**VC_A0921 (PlsC domain-containing protein) in Vibrio cholerae**

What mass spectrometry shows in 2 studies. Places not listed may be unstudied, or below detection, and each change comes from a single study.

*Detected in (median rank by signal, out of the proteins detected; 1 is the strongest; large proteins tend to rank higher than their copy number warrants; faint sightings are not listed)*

  cultured cells | #460 of 2200 (1 study)

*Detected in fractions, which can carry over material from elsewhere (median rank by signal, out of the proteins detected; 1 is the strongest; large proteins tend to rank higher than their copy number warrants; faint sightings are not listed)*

  cultured cells, membranes | #220 of 1700 (1 study)

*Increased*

  Vibrio cholerae cells | luxO and hapR double knockout vs luxO knockout | 1.4x (n=4)

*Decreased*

  Vibrio cholerae cells | luxO knockout vs wild type | 1.3x (n=4)